Proteasome subunit alpha type (CTHT_0028210) in Chaetomium thermophilum [G0S7I0]

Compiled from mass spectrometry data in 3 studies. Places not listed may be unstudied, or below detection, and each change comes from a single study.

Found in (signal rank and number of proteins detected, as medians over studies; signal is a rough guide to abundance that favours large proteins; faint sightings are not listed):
- cultured cells | no. 610 of 5000 (1 study)
- mycelium | no. 720 of 3700 (1 study)

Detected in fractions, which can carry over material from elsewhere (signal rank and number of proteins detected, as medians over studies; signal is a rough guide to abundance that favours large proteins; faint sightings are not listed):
- cultured cells, high-molecular-weight SEC fractions | no. 120 of 3000 (1 study)